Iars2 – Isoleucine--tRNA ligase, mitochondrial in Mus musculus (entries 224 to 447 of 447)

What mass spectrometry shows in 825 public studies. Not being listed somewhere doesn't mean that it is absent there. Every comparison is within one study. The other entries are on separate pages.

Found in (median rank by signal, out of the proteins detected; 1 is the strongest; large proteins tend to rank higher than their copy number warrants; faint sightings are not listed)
- tibialis anterior muscle — no. 910 of 2000 (3 studies, 860 to 1100)
- cortical neurons — no. 1500 of 5500 (7 studies, 1100 to 2500)
- primary neurons — no. 2000 of 9200 (1 study)
- cortical neurons (Mus musculus with West Nile virus) — no. 1400 of 4800 (1 study)
- motor cortex — no. 930 of 2100 (1 study)
- cultured microglia — no. 1700 of 7000 (1 study)
- mammary xenograft tumor (Homo sapiens with Mus musculus) — no. 1900 of 8100 (1 study)
- CD4+ T cells — no. 1700 of 6600 (8 studies, middle half 910 to 2300)
- preMegE bone marrow progenitors — no. 1300 of 4200 (1 study)
- blood basophils — no. 1300 of 3700 (1 study)
- jejunum — no. 1500 of 5400 (3 studies, 1300 to 1600)
- aorta — no. 1300 of 4000 (4 studies, 640 to 1600)
- 2-cell embryo — no. 890 of 1800 (2 studies, 830 to 950)
- embryonic fibroblasts — no. 1500 of 5000 (25 studies, middle half 1100 to 1600)
- blood myeloid cells — no. 1600 of 6000 (1 study)
- lung tumor — no. 1500 of 5000 (2 studies, 1200 to 1800)
- natural killer cells — no. 1400 of 4600 (2 studies, 1300 to 1600)
- anterior presomitic mesoderm — no. 1800 of 7500 (1 study)
- intestinal smooth muscle — no. 660 of 960 (1 study)
- glomerulus — no. 1400 of 4200 (5 studies, 450 to 2000)
- oocytes and preimplantation embryos — no. 1100 of 2600 (1 study)
- forebrain excitatory neurons — no. 1500 of 4700 (1 study)
- bone marrow inflammatory monocytes — no. 1800 of 6700 (1 study)
- spinal cord — no. 1200 of 3300 (5 studies, 840 to 1700)
- full-grown oocytes — no. 1200 of 3200 (2 studies, 1200 to 1300)
- quadriceps muscle — no. 1200 of 3100 (3 studies, 850 to 1800)
- EpH4 cells — no. 930 of 1800 (1 study)
- naive CD4+ T cells — no. 1300 of 3500 (4 studies, 770 to 1800)
- bone marrow — no. 1500 of 4400 (4 studies, 790 to 2600)
- colon secretory progenitor cells — no. 740 of 1100 (1 study)
- pelvis — no. 1700 of 6100 (1 study)
- trachea — no. 790 of 1300 (1 study)
- femur — no. 1800 of 6200 (1 study)
- nucleus accumbens — no. 970 of 1900 (3 studies, 780 to 1000)
- Hoxb8-derived neutrophils — no. 1400 of 3900 (1 study)
- peritoneal exudate cells — no. 1500 of 4700 (1 study)
- splenic red pulp macrophages — no. 1800 of 6400 (1 study)
- BMA3.1A7 cells — no. 1700 of 5500 (1 study)
- MII oocytes — no. 1600 of 5200 (3 studies, 840 to 1700)
- frontal cortex — no. 1700 of 5400 (2 studies, 1200 to 2100)
- forearm bone — no. 1800 of 6400 (1 study)
- tendon — no. 1200 of 3000 (2 studies, 1200 to 1300)
- activated CD4+ T cells — no. 1600 of 4600 (2 studies, 1400 to 1700)
- monocytic MDSCs — no. 990 of 1900 (1 study)
- skin — no. 1200 of 2600 (3 studies, 1100 to 1700)
- flexor digitorum brevis muscle — no. 940 of 1700 (1 study)
- neuroblastoma tumor — no. 2100 of 8200 (2 studies, 1500 to 2700)
- spinal cord macrophages — no. 2100 of 8400 (1 study)
- late 2-cell embryo — no. 1700 of 5200 (2 studies)
- neural stem cells — no. 1400 of 3700 (4 studies, 290 to 2200)
- posterior presomitic mesoderm — no. 2000 of 7400 (1 study)
- CT26 cells — no. 1100 of 2100 (1 study)
- pluripotent stem cells — no. 2000 of 7000 (1 study)
- GT1-7 cells — no. 1500 of 3700 (1 study)
- hippocampal CA pyramidal cell layer — no. 1500 of 3800 (1 study)
- lung adenocarcinoma cells — no. 1800 of 5500 (1 study)
- forepaw — no. 1400 of 3500 (1 study)
- metaphase II oocytes — no. 1000 of 1600 (1 study)
- peritoneal macrophages — no. 2000 of 6800 (1 study)
- caudate putamen — no. 960 of 1500 (1 study)
- MIN6 cells — no. 1900 of 5600 (2 studies, 1700 to 2100)
- NIH-3T3 cells — no. 1800 of 5300 (6 studies, 1100 to 4300)
- cortical projection neurons — no. 960 of 1400 (1 study)
- head — no. 1900 of 5800 (1 study)
- late 1-cell embryo — no. 1900 of 5200 (2 studies, 1800 to 1900)
- reticulocytes — no. 1300 of 2700 (1 study)
- Hepa 1-6 cells — no. 2100 of 6100 (2 studies, 1900 to 2300)
- E0771 cells — no. 2100 of 6000 (1 study)
- embryonic cerebral cortex — no. 2100 of 6200 (2 studies, 1800 to 2500)
- γδT17 cells — no. 2100 of 6100 (1 study)
- dentate gyrus — no. 1700 of 3800 (2 studies, 1600 to 1800)
- brainstem — no. 1600 of 3300 (1 study)
- pancreatic epithelial cells — no. 2100 of 5400 (1 study)
- activated T cells — no. 1400 of 2300 (1 study)
- lung neutrophils — no. 1900 of 4000 (2 studies, 1400 to 2300)
- Hoxb8-FL cells — no. 1500 of 2600 (1 study)
- dorsal root ganglion macrophages — no. 1300 of 1900 (1 study)
- granulosa cells — no. 1700 of 3200 (1 study)
- RIL-175 cells — no. 1300 of 1900 (1 study)
- dentate gyrus granule cell layer — no. 1800 of 3700 (1 study)
- lung tumor-derived cells — no. 1400 of 2000 (1 study)
- pancreatic cancer cells — no. 2600 of 7100 (1 study)
- RAW264.7 cells (Mus musculus with Streptococcus suis) — no. 1700 of 2800 (1 study)
- mast cells — no. 2500 of 6600 (1 study)
- Paneth cells — no. 2100 of 4600 (1 study)
- pre-B cells — no. 1700 of 3000 (2 studies, 1400 to 2000)
- morula — no. 1800 of 3300 (3 studies, 990 to 1800)
- Paneth cells (Mus musculus with Salmonella enterica) — no. 2100 of 4600 (1 study)
- lens — no. 1800 of 3200 (1 study)
- bone marrow monocytes — no. 2100 of 4100 (1 study)
- induced regulatory T cells — no. 2000 of 3800 (1 study)
- MPC3 cells — no. 1600 of 2500 (1 study)
- fetal liver HSPCs — no. 2100 of 3800 (1 study)
- pancreatic cancer organoids — no. 2400 of 5100 (1 study)
- CLU177 cells — no. 2200 of 4100 (1 study)
- bone marrow neutrophils — no. 2400 of 4100 (2 studies, 1900 to 2800)
- cortical GFP-negative cells — no. 2400 of 3900 (2 studies, 2000 to 2800)
- neocortex — no. 3100 of 5100 (1 study)
- hippocampal graft (Homo sapiens with Mus musculus) — no. 4000 of 7600 (1 study)

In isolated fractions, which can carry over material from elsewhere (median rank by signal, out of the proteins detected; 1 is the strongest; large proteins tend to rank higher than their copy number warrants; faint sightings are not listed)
- retina, membranes — no. 63 of 4200 (1 study)
- brown adipocytes, mitochondria — no. 190 of 3200 (1 study)
- mesothelial cells, membranes — no. 300 of 6000 (1 study)
- bone marrow, membranes — no. 360 of 8500 (1 study)
- gastrocnemius muscle, soluble fraction — no. 270 of 4300 (1 study)
- kidney, extracted fraction — no. 200 of 2300 (1 study)
- heart left ventricle, soluble fraction — no. 260 of 3800 (1 study)
- brain, synaptic vesicles — no. 240 of 3100 (1 study)
- brown adipose tissue, mitochondria — no. 150 of 1100 (7 studies, 89 to 250)
- bone marrow-derived macrophages, phagosomes — no. 210 of 2100 (1 study)
- cerebral cortex, synaptoneurosomes — no. 360 of 5500 (2 studies, 350 to 360)
- striatum, synaptic mitochondria — no. 160 of 1000 (1 study)
- brain, mitochondria — no. 260 of 2400 (3 studies, 160 to 300)
- small intestinal epithelial cells, membranes — no. 430 of 6400 (1 study)
- embryonic fibroblasts, membranes — no. 330 of 3700 (1 study)
- heart, membranes — no. 400 of 4900 (1 study)
- skeletal muscle, mitochondria — no. 170 of 800 (2 studies, 160 to 180)
- kidney, mitochondria — no. 200 of 1100 (2 studies, 200 to 210)
- kidney tubular epithelial cells, mitochondria — no. 230 of 1400 (1 study)
- retina photoreceptor segments, photoreceptor segments — no. 350 of 3000 (1 study)
- heart, mitochondria — no. 200 of 990 (12 studies, middle half 180 to 250)
- prefrontal cortex, synaptic membranes — no. 400 of 3100 (1 study)
- hepatic stellate cells, membranes — no. 460 of 3900 (1 study)
- liver, mitochondria — no. 320 of 1800 (6 studies, 260 to 570)
- primary myoblasts, cytoplasm — no. 470 of 3800 (1 study)
- hippocampus, FACS-sorted mossy fiber synaptosomes — no. 370 of 2400 (1 study)
- brain, membranes — no. 470 of 3900 (3 studies, 220 to 930)
- brain, synaptoneurosomes — no. 530 of 4300 (1 study)
- striatum, synaptic membranes — no. 460 of 3000 (1 study)
- brain, synaptosomes — no. 360 of 1800 (1 study)
- cerebral cortex, synaptosomes — no. 690 of 6400 (2 studies, 490 to 900)
- synaptosomes — no. 420 of 2300 (2 studies, 400 to 440)
- liver, cytoplasm — no. 720 of 6600 (1 study)
- forebrain, integral membranes — no. 410 of 1900 (1 study)
- hippocampus, synaptosomes — no. 620 of 3900 (6 studies, 520 to 860)
- hippocampus, synaptic membranes — no. 550 of 2900 (1 study)
- hippocampus, P2 membrane fraction — no. 560 of 2900 (1 study)
- urinary bladder, integral membranes — no. 490 of 1800 (1 study)
- cerebellum, synaptic membranes — no. 640 of 3000 (1 study)
- striatum synaptosomes, synaptosomes — no. 610 of 2500 (1 study)
- mesothelial cells, cytosol — no. 690 of 2600 (1 study)
- striatum, synaptosomes — no. 1200 of 7800 (1 study)
- brain microvessels, microvascular fragments — no. 1300 of 9100 (1 study)
- brain and spinal cord, myelin — no. 910 of 4400 (1 study)
- primary hepatocytes, insoluble fraction — no. 650 of 2200 (1 study)
- C2C12 cells, cytoplasm — no. 1200 of 6900 (1 study)
- frontal cortex, synaptosomes — no. 750 of 2800 (1 study)
- tail tendon, soluble fraction — no. 730 of 2600 (1 study)
- intestinal organoids, mitochondria — no. 790 of 2700 (1 study)
- retina outer nuclear layer, outer nuclear layer — no. 860 of 3200 (1 study)
- stem cells, chromatin — no. 1100 of 4600 (1 study)
- GT1-7 cells, mitochondria — no. 920 of 3400 (1 study)
- cortical neuron soma, soma — no. 1200 of 5800 (1 study)
- pancreas, soluble fraction — no. 1100 of 4000 (1 study)
- embryonic stem cells, nucleus — no. 1100 of 4200 (1 study)
- inferior colliculus, synaptosome-enriched P2 fraction — no. 1200 of 4700 (1 study)
- lung, nuclear extract — no. 1600 of 7400 (1 study)
- gonadal white adipocytes, culture medium — no. 1600 of 6900 (1 study)
- kidney, nuclear extract — no. 1700 of 7200 (1 study)
- liver, nuclear extract — no. 1900 of 6500 (1 study)

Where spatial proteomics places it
- mitochondrion — cortical neurons, liver, E14TG2a cells, RAW264.7 cells

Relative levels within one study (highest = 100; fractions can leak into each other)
- mesangial cells 100, glomerular endothelial cells 62, podocytes 50
- kidney 100, lung 22, spleen 7, thymus 3
- heart 100, brain 41, kidney 38, large intestine 38, down to bone marrow 17
- fractions of 4T1 cells: blebbisomes 100, motile vesicles 86, 2800 g pellet 79, large extracellular vesicles 18, down to small extracellular vesicles 1

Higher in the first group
- 4 weeks vs 1 week of age — brain of C57BL/6J mice — 2.5-fold (n=9)
- CYLD-deficient vs wild-type, day 3 of reprogramming — mouse embryonic fibroblasts and early iPSC colonies during reprogramming with Yamanaka factors — 1.8-fold (n=3)
- COX10 knockout vs wild type — gastrocnemius muscle of adult male mice — 1.9-fold (n=3)
- Ssbp1 knockout vs control — ultrapure mitochondria isolated from hearts of 17-week-old mice — 1.6-fold (n=5)
- 4 weeks vs 1 week of age — kidney of C57BL/6J mice — 1.8-fold (n=10)
- NPLC0393 vs no NPLC0393, both with CCl4 — liver of male C57BL/6 mice — 1.4-fold (n=3)
- liver-specific Lonp1 knockout vs wild type — liver of mice — 1.8-fold (n=3)
- 4F mini-oocytes (day 21) vs in vivo fully grown oocytes — oocyte-like cells (mini-oocytes) induced in culture from mouse embryonic stem cells vs fully grown oocytes collected from ovaries of mice — 3.1-fold (n=3)
- 8F mini-oocytes (day 21) vs in vivo fully grown oocytes — oocyte-like cells (mini-oocytes) induced in culture from mouse embryonic stem cells vs fully grown oocytes collected from ovaries of mice — 2.8-fold (n=3)
- valinomycin with oleic acid vs valinomycin alone — mouse NIH-3T3 fibroblasts — 2.4-fold (n=3)
- 24 h 2D culture of primary hepatocytes vs whole liver — primary hepatocytes isolated from liver of adult male C57BL/6NTac mice and 2D-cultured vs liver of adult male C57BL/6NTac mice — 2.8-fold (n=8)
- Mfn2 knockout vs control, at 8 weeks — YFP-high sorted Purkinje neurons of mice — 1.5-fold (n=3)
- zygotene vs leptotene spermatocytes — sorted male germ cells from mouse testis — 1.8-fold (n=3)
- cold (5 °C) vs thermoneutral (30 °C), 3 weeks — subcutaneous white adipose tissue of male C57BL/6J mice — 2.1-fold (n=5)

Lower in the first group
- Lactobacillus reuteri lysate vs untreated, day 8 of differentiation — 3T3-L1 adipocytes differentiated in culture — 1.5-fold (n=4)
- LPS + IL-4 stimulation vs naive — primary B cells from mouse lymph nodes, activated in culture — 1.5-fold (n=3)
- activated vs naive — primary B cells from mouse lymph nodes — 1.8-fold (n=3)
- anti-CD40 + IL-4 (40 h) vs naive — B cells purified from lymph nodes of adult C57BL/6 mice — 1.7-fold (n=3)
- anti-IgM + IL-4 (40 h) vs naive — B cells purified from lymph nodes of adult C57BL/6 mice — 1.5-fold (n=3)
- Compound 27 Elovl1 inhibitor (5 days) vs vehicle — cytoplasmic fraction of bone marrow cells from INR leukemic mice co-cultured with bone marrow endothelial cells — 1.6-fold (n=3)
- NAE1 knockout vs wild type — activated CD8+ T cells from mice — 12-fold (n=4)
- DSS colitis day 80 vs healthy — decellularized extracellular matrix of colon from mice — 6.3-fold (n=5)
- wild-type C. rodentium-attached cells (6 dpi) vs uninfected — EpCAM+ colonic epithelial cells sorted from distal colon of C57BL/6 mice — 1.5-fold (n=3)
- CRM12 C. rodentium-attached cells (6 dpi) vs uninfected — EpCAM+ colonic epithelial cells sorted from distal colon of C57BL/6 mice — 1.3-fold (n=3)
- Usp30 knockout vs wild type, IL-2 maintained — in vitro activated cytotoxic T lymphocytes from mouse, maintained in IL-2 — 2.6-fold (n=4)
- Usp30 knockout vs wild type, both restimulated with anti-CD3 for 4.5 h — in vitro activated cytotoxic T lymphocytes from mouse, maintained in IL-2 — 2.7-fold (n=4)
- Usp30 knockout vs wild type, both restimulated with anti-CD3 for 4.5 h plus cycloheximide — in vitro activated cytotoxic T lymphocytes from mouse, maintained in IL-2 — 2.7-fold (n=4)
- serum/LIF steady state vs 2iL ground state — mouse E14Tg2a embryonic stem cells — 1.5-fold (n=3)
- epiblast-like cells (48 h differentiation) vs naive embryonic stem cells, both wild type — epiblast-like cells differentiated for 48 h from mouse J1 embryonic stem cells vs naive mouse J1 embryonic stem cells cultured in 2i/LIF — 1.6-fold (n=3)
- 4 weeks high-fat diet then 4 weeks chow vs 8 weeks regular chow — epididymal visceral white adipose tissue of mice — 1.9-fold (n=5)
- 48 h vs 0 h — mouse embryonic stem cell-derived gastruloids — 1.6-fold (n=3)
- Pam3CSK4 (100 ng/mL, 6 h) vs untreated — immortalized bone-marrow-derived macrophages from mice — 1.8-fold (n=3)
- extracellular Kdo2-lipid A (1 ng/mL, 24 h) vs untreated — immortalized bone-marrow-derived macrophages from mice — 1.6-fold (n=3)
- transfected Kdo2-lipid A (1 ng/mL, 24 h) vs untreated — immortalized bone-marrow-derived macrophages from mice — 1.7-fold (n=3)
- Pam3CSK4 priming then transfected Kdo2-lipid A vs untreated — immortalized bone-marrow-derived macrophages from mice — 2.3-fold (n=3)
- Pam3CSK4 priming then transfected lipid IVa vs untreated — immortalized bone-marrow-derived macrophages from mice — 3.6-fold (n=3)
- unilateral ureteral obstruction vs sham operation — kidney of adult mice — 4.3-fold (n=5)
- IL-4 and IL-33 vs untreated — cultured primary mouse mast cells — 1.5-fold (n=4)
- monocytic MDSC vs TAM — purified monocytic myeloid-derived suppressor cells differentiated ex vivo from bone marrow of C57BL/6 mice vs ex vivo differentiated bone marrow-derived myeloid cells of C57BL/6 mice cultured in B16F0-MCSF conditioned medium — 7-fold (n=3)
- valinomycin vs vehicle — mouse NIH-3T3 fibroblasts — 2.2-fold (n=3)
- Pkp2 conditional knockout vs control — right ventricle of mice — 1.3-fold (n=5)
- smooth muscle-specific LRP1 knockout vs wild type — superior mesenteric artery of 14-week-old mice — 1.6-fold (n=4)

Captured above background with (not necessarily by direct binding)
- Twinkle-APEX2 vs empty vector — APEX2 proximity-labelling streptavidin pull-downs from mouse C2C12 myoblasts — quantified only in Twinkle-APEX2 (n=3)
- Twinkle-K320E-APEX2 vs empty vector — APEX2 proximity-labelling streptavidin pull-downs from mouse C2C12 myoblasts — quantified only in K320E-APEX2 (n=3)
- BIN1 isoform 1-TurboID vs cytosolic TurboID proximity labeling — streptavidin pull-downs of TurboID-biotinylated proteins from mouse N2a neuroblastoma cells stably expressing TurboID, labelled with 50 µM biotin for 30 min — 2.7-fold (n=3)
- SSBP1 antibody vs PABPC1 antibody — antibody-guided proximity-labeling pull-downs from mouse RAW264.7 macrophage cells — 3.3-fold (n=3)

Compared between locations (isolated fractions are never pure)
- MoVes vs small EVs — extracellular vesicles from mouse 4T1 breast cancer cells — 86-fold higher (n=3)
- MoVes vs large EVs — extracellular vesicles from mouse 4T1 breast cancer cells — 4.1-fold higher (n=3)
- pericentric heterochromatin vs whole nuclei, brain — Mus musculus brain — quantified only in brain nuclei (n=3)
- brain capillary fraction vs whole brain lysate — Mus musculus — 1.7-fold higher (n=4)
- kidney vs brain — Mus musculus — 1.4-fold higher (n=2)
- left atrium vs left ventricle — heart tissue of mice — 1.7-fold lower (n=3)
- lung vs kidney — Mus musculus — 5-fold lower (n=3)
- lung vs liver, ZT7 — Mus musculus nuclear extract — 1.9-fold higher (n=3)
- mesangial cells vs endothelial cells — Mus musculus — 1.6-fold higher (n=5)
- outer nuclear layer vs photoreceptor segments, in control mice — Mus musculus — 3.7-fold lower (n=6)
- right atrium vs right ventricle — heart tissue of mice — 1.6-fold lower (n=3)
- TIS vs parental cell lysate — Mus musculus T-cell blasts — 22-fold lower (n=3)
- exosomes vs parental cell lysate — Mus musculus T-cell blasts — 16-fold lower (n=3)
- thymus vs spleen — Mus musculus — 2.3-fold lower (n=3)